## Proteome of human OCI-Ly7 diffuse large B cell lymphoma cells (DMSO vehicle) (rows 1–473 of 7579)

OCI-Ly7 is a human cell line derived from germinal center B cell-like diffuse large B cell lymphoma (GCB-DLBCL), a tumour that closely resembles the germinal center B cells it arises from. These cells were cultured with the DMSO vehicle and served as the untreated reference in a study of the histone methyltransferases DOT1L and EZH2. Whole-cell lysates were digested and measured by label-free data-independent acquisition mass spectrometry.

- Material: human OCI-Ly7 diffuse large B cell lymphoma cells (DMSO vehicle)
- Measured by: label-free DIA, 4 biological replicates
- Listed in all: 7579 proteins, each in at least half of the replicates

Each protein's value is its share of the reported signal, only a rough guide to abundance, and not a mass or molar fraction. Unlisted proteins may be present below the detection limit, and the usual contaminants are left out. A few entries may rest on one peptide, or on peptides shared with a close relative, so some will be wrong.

H2BC26/H2BC5/H2BC14/…: 3.1%; H4C1: 2.8%; H2AX/H2AC21/H2AC11/…: 1.9%; POTEF/ACTB/ACTA1/…: 1.8%; H1-5/H1-3/H1-2/…: 1.8%; H3-7/H3-3A/H3C1/…: 1.7%; GAPDH: 1.2%; ACTB/ACTA1/ACTG1/…: 1.1%.
HSP90AA1/HSP90AB1: 0.83%; PPIA: 0.78%; ACTBL2/ACTB/ACTA1/…: 0.78%; EEF1A2/EEF1A1: 0.76%; NPM1: 0.7%; HSP90AB1: 0.68%; HSPA8/HSPA2: 0.65%; H1-3/H1-2/H1-4: 0.61%.
PFN1: 0.61%; TUBA1C/TUBA1A: 0.6%; ENO1: 0.56%; EEF1A1: 0.5%; HNRNPA2B1: 0.49%; H2AC11/H2AC6/H2AC12/…: 0.44%; HNRNPA1: 0.42%; EZR: 0.41%.
ALDOA: 0.4%; UBA52/RPS27A/UBB/…: 0.39%; LDHB: 0.39%; EEF2: 0.39%; PRDX2/PRDX1: 0.39%; H3-3A/H3C1/H3C15: 0.39%; YWHAE/YWHAG/YWHAZ/…: 0.38%; TUBA4A/TUBA1C/TUBA1A: 0.36%.
HSPD1: 0.36%; EIF5A/EIF5A2: 0.34%; PGK1: 0.34%; NCL: 0.34%; H2BC5/H2BC14/H2BC12L/…: 0.34%; STMN1: 0.34%; RPS3A: 0.33%; RPS4X: 0.32%.
PTMA: 0.32%; TUBB3/TUBB/TUBB4A/…: 0.31%; SERBP1: 0.31%; NME1/NME2: 0.31%; YWHAG/YWHAH/YWHAQ/…: 0.31%; TUBB/TUBB4B/TUBB2A/…: 0.31%; HSP90B1/HSP90AB1: 0.3%; LDHA: 0.3%.
GSTP1: 0.3%; LCP1: 0.3%; RPL15: 0.3%; PKM: 0.29%; RPSA/RPSA2: 0.28%; SLC25A5/SLC25A6/SLC25A4/…: 0.28%; RPL18: 0.27%; HMGB1: 0.27%.
TUBB4A/TUBB4B: 0.26%; PRDX1: 0.26%; HSPA5/HSPA8/HSPA2/…: 0.26%; RPL13: 0.25%; CFL1/DSTN/CFL2: 0.25%; TPI1: 0.24%; H2AZ1/H2AZ2: 0.24%; RPL10/RPL10L: 0.23%.
RAN: 0.23%; RPS17: 0.23%; HNRNPR/SYNCRIP: 0.23%; HNRNPC/HNRNPCL1/HNRNPCL3/…: 0.22%; CCT2: 0.22%; H2AC21: 0.22%; TRAP1: 0.22%; RPL21: 0.21%.
RPS2: 0.21%; ECI1: 0.21%; ALDOC/ALDOA/ALDOB: 0.2%; HNRNPK: 0.2%; PRDX4/PRDX1: 0.2%; RPS19: 0.2%; RPS26/RPS26P11: 0.2%; RPL10A: 0.2%.
RPL12: 0.19%; HSPA4/HSPH1: 0.19%; RPS6: 0.19%; H2AC6: 0.19%; PPIAL4A/PPIA: 0.19%; PDIA3: 0.19%; ATP5F1B: 0.18%; RPL17: 0.18%.
TCP1: 0.18%; PCBP1/PCBP2/PCBP3: 0.18%; YWHAZ: 0.18%; PGAM1: 0.18%; RPL7: 0.18%; RPS5: 0.18%; RPL4: 0.18%; HNRNPU: 0.18%.
ATP5F1A: 0.18%; CCT8: 0.17%; EEF1G: 0.17%; TICAM1: 0.17%; RPL3/RPL3L: 0.17%; SET/SETSIP: 0.17%; TLN1: 0.16%; RPL31: 0.16%.
SHMT2: 0.16%; STMN2: 0.16%; RPL23: 0.16%; RPL14: 0.16%; RPL8: 0.16%; RPL5: 0.16%; SP100/HMGB1: 0.16%; PCNA: 0.16%.
TKT: 0.16%; RPS3: 0.15%; RPS13: 0.15%; MDH2: 0.15%; YWHAB: 0.15%; CORO1A: 0.15%; RPL6: 0.15%; HNRNPD: 0.15%.
RPL7A: 0.15%; RPL13A/RPL13AP3: 0.14%; RPL28: 0.14%; RPL19: 0.14%; SNRPG/SNRPGP15: 0.14%; NONO: 0.14%; HNRNPL: 0.14%; EEF1B2: 0.14%.
RPL22: 0.14%; EIF4A1/EIF4A2: 0.14%; RPL29: 0.14%; HSPE1: 0.13%; ANP32A: 0.13%; RPS9: 0.13%; CCT4: 0.13%; RPS20: 0.13%.
RPS25: 0.13%; HNRNPH1/HNRNPH2: 0.13%; COX4I1: 0.13%; HNRNPA3: 0.13%; SUPT16H: 0.13%; SOD1: 0.13%; RPLP1: 0.13%; RPS15A: 0.13%.
RPL30: 0.13%; RPL27A: 0.13%; RPLP2: 0.13%; HSPA9: 0.13%; TRA2B: 0.13%; RPS16: 0.13%; RPLP0/RPLP0P6: 0.13%; PPIB: 0.13%.
ARHGDIB: 0.13%; SFPQ: 0.12%; EIF4A3/EIF4A1/EIF4A2: 0.12%; PAICS: 0.12%; MIF: 0.12%; HSP90AB4P: 0.12%; HNRNPM: 0.12%; GDI2: 0.12%.
AHCY: 0.12%; HMGB2: 0.12%; CCT6A: 0.12%; NACA: 0.12%; RPS14: 0.12%; RPS18: 0.11%; TALDO1: 0.11%; RPL27: 0.11%.
RPS23: 0.11%; UCHL1: 0.11%; HDGFL2: 0.11%; RPS7: 0.11%; CCT5: 0.11%; PARP1: 0.11%; CALR: 0.11%; TPM4/TPM3/TPM1/…: 0.11%.
RPL11: 0.11%; SRSF3: 0.11%; CCT7: 0.11%; RPL18A: 0.1%; PTBP1/PTBP3: 0.1%; RPL34: 0.1%; SRSF2/SRSF8: 0.1%; HCLS1: 0.1%.
RPS11: 0.1%; DUT: 0.1%; GPI: 0.1%; RAB10/RAB8A/RAB1A/…: 0.1%; MSN: 0.1%; XRCC5: 0.099%; CANX: 0.099%; FUBP1/KHSRP/FUBP3: 0.098%.
RBBP7/RBBP4: 0.098%; PLEC: 0.097%; RPL39/RPL39P5: 0.096%; RPL36: 0.095%; HMGA1: 0.095%; GNPDA1/GNPDA2: 0.094%; PA2G4: 0.094%; RPL35A: 0.094%.
RPS10: 0.093%; COPB2: 0.092%; ACTN4: 0.092%; STIP1: 0.091%; RPL24: 0.091%; RPL35: 0.09%; LMNB1/LMNB2: 0.09%; SUMO2: 0.09%.
NAP1L4/NAP1L1: 0.09%; HINT1: 0.089%; NME2/NME2P1: 0.089%; HSPA1L/HSPA1A/HSPA1B: 0.089%; ACADM: 0.088%; SRSF6/SRSF5/SRSF4: 0.087%; XRCC6: 0.086%; RPL23A: 0.085%.
ARF5/ARF4/ARF1/…: 0.084%; ARF1/ARF3: 0.084%; SRSF7: 0.082%; MYL6: 0.082%; HNRNPF: 0.081%; CDC42: 0.081%; DDX5: 0.08%; KHDRBS1: 0.08%.
RACK1: 0.08%; PSMA1: 0.08%; TUBB4B/TUBB2A/TUBB2B: 0.08%; VDAC1: 0.08%; RPS8: 0.079%; DDX39A/DDX39B: 0.079%; CACYBP: 0.078%; PARK7: 0.078%.
SNRPD3: 0.078%; RPS28: 0.077%; NASP: 0.077%; TXN: 0.077%; YBX3/YBX1/YBX2: 0.077%; TUFM: 0.077%; ILF3: 0.077%; RPS24: 0.077%.
SLC25A3: 0.076%; KPNB1: 0.076%; PGD: 0.075%; PSMD2: 0.075%; ATIC: 0.074%; RPL37A: 0.074%; MCM7: 0.074%; P4HB: 0.073%.
MYL6B/MYL6: 0.073%; EEF1D: 0.073%; UBE2L3/UBE2L5: 0.072%; RAP1A/RAP1B: 0.072%; MCM2: 0.071%; GOT2: 0.071%; NSRP1: 0.071%; SRP14: 0.071%.
G3BP1: 0.07%; WASHC4: 0.07%; RHOA/RHOC: 0.069%; SNRPD1: 0.068%; UBA1: 0.068%; UBE2N/UBE2NL: 0.068%; TPR: 0.067%; MDH1: 0.067%.
BPNT1: 0.066%; EBP: 0.066%; ARHGDIA: 0.066%; TPT1: 0.066%; RBMX/RBMXL1: 0.065%; RAB15: 0.065%; CCT3: 0.065%; PSMC5/PSMC1/PSMC4: 0.065%.
EIF4G1: 0.065%; NAP1L1: 0.065%; RPS15: 0.064%; ATP1A1/ATP1A3/ATP4A/…: 0.063%; MCM5: 0.063%; FEN1: 0.063%; CBX3: 0.062%; MATR3: 0.062%.
NDE1/NDEL1: 0.062%; LARP1: 0.062%; VCP: 0.061%; ANP32B: 0.061%; MCM4: 0.061%; TMPO: 0.061%; RPS27: 0.06%; SUMO3/SUMO2: 0.06%.
GOLGA3: 0.06%; RPL26/RPL26L1: 0.06%; RPS21: 0.06%; HLA-DRB1: 0.06%; YWHAQ: 0.059%; NOLC1: 0.059%; TXNDC5: 0.059%; PABPC4/PABPC1: 0.059%.
CDC37: 0.058%; PABPC1: 0.058%; GMPS: 0.058%; RANBP1: 0.058%; PHB1: 0.058%; HNRNPH3: 0.058%; MAPRE1: 0.057%; HNRNPAB: 0.057%.
PHGDH: 0.057%; PSMB1: 0.056%; SNRNP40: 0.056%; PSMA6: 0.056%; FKBP1A: 0.056%; PCBP2: 0.056%; IFIH1: 0.055%; ATP5PO: 0.055%.
EIF3I: 0.054%; COTL1: 0.054%; PPP2CA/PPP2CB: 0.054%; IDH2: 0.054%; FAU: 0.054%; DPYSL2: 0.054%; NUDC: 0.053%; RPL36A/RPL36AL: 0.053%.
ZNF326: 0.053%; CS: 0.053%; ALYREF: 0.053%; C9orf78: 0.053%; RAC2/RAC1: 0.053%; RAB11B/RAB11A: 0.053%; ACLY: 0.053%; TAGLN2: 0.052%.
TFRC: 0.052%; MZB1: 0.052%; TOP1: 0.052%; CAP1: 0.052%; HLA-E/HLA-A/HLA-H/…: 0.052%; SNRPB/SNRPN: 0.052%; MARCKSL1: 0.052%; TCERG1: 0.051%.
SEPTIN7: 0.051%; GMFB/GMFG: 0.051%; FBL: 0.051%; FASN: 0.051%; ATP5MC2/ATP5MC3/ATP5MC1: 0.05%; RPS29: 0.05%; RPN1: 0.05%; PSMA5: 0.05%.
BLVRB: 0.05%; SRSF1: 0.049%; CLTC: 0.049%; SYNCRIP: 0.049%; MYH9: 0.049%; RBBP4: 0.049%; PSMA4: 0.049%; PEBP1: 0.049%.
NUDT21: 0.048%; DHX9: 0.048%; RPL32: 0.048%; DNAJA1: 0.048%; HSPH1: 0.048%; ATP5PB: 0.048%; GSPT2/GSPT1: 0.048%; ILF2: 0.047%.
RBM14: 0.047%; UBE2I: 0.047%; RTCB: 0.047%; TRIM28: 0.047%; MVD: 0.047%; MTHFD1: 0.047%; TPM3: 0.046%; ATP5F1C: 0.046%.
SBDS: 0.046%; ATP5F1D: 0.046%; DDX21: 0.046%; BZW1: 0.046%; EIF4H: 0.046%; SFXN1: 0.046%; NUTF2: 0.045%; MCM6: 0.045%.
ST13/ST13P4: 0.045%; SMC4: 0.045%; VDAC2: 0.044%; SND1: 0.044%; AARS1: 0.044%; CLIC1: 0.044%; RRP12: 0.044%; HYPK: 0.044%.
FDPS: 0.044%; MS4A1: 0.043%; CALM1/CALM2/CALM3: 0.043%; FABP5: 0.043%; EIF2S3/EIF2S3B: 0.043%; PDIA6: 0.043%; PSMA2: 0.043%; KHSRP: 0.043%.
ECH1: 0.043%; MCM3: 0.043%; SSBP1: 0.043%; PHB2: 0.043%; GSS: 0.043%; RALY: 0.042%; PSMA7/PSMA8: 0.042%; CBX5: 0.042%.
NUP188: 0.042%; HMGCS1: 0.042%; ATP5F1E/ATP5F1EP2: 0.041%; PSME2: 0.041%; EFTUD2: 0.041%; UBE2D3/UBE2D2: 0.041%; EIF1AY/EIF1AX: 0.041%; TAF15/FUS: 0.041%.
MAT2A: 0.041%; EIF3F: 0.04%; SNX3: 0.04%; MRPL28: 0.04%; XAB2: 0.04%; CDC5L: 0.04%; SNRPE: 0.04%; PRPF19: 0.04%.
IMMT: 0.04%; ISG15: 0.04%; CARHSP1: 0.04%; RTN3: 0.04%; IFI30: 0.04%; GMFG: 0.039%; PSAT1: 0.039%; SNRPA: 0.039%.
SRP9: 0.039%; CNN2: 0.039%; DDT/DDTL: 0.039%; ACAT2: 0.039%; ATAD3B/ATAD3A: 0.039%; ARCN1: 0.039%; LYN/BLK/LCK/…: 0.039%; IMPDH2: 0.039%.
JCHAIN: 0.039%; ISG20: 0.039%; CAPZA1/CAPZA2: 0.039%; PSMA3: 0.038%; HLA-DRA/HLA-DQA2: 0.038%; CSTB: 0.038%; MYDGF: 0.038%; NAA50: 0.038%.
SAP18: 0.038%; IGF2BP1/IGF2BP3: 0.038%; FUS: 0.038%; ELAVL1: 0.038%; EIF4A2: 0.037%; GANAB: 0.037%; PSMD11: 0.037%; TOP2A/TOP2B: 0.037%.
CCNDBP1: 0.037%; SEC61A1: 0.037%; USP14: 0.037%; SPTAN1: 0.037%; HDAC1/HDAC2: 0.037%; NOP56: 0.036%; ZC3HAV1: 0.036%; DDX18: 0.036%.
YWHAH: 0.036%; ELAC2: 0.036%; PSMD7: 0.036%; APEX1: 0.036%; SEC61B: 0.036%; FCRLA: 0.036%; PTGES3: 0.036%; ELOB: 0.036%.
TBC1D4: 0.035%; PLIN3: 0.035%; PSME3: 0.035%; EIF2S2: 0.035%; CLIC4: 0.035%; EIF3G: 0.035%; THRAP3: 0.035%; PSMB4: 0.035%.
ETFB: 0.035%.

The most abundant rows are core histones, actins, glycolytic enzymes such as GAPDH, ENO1 and ALDOA, and chaperones of the HSP90 and HSP70 families, as expected for a rapidly dividing cell. Plastin-2 (LCP1), an actin-bundling protein typical of leukocytes, also ranks high.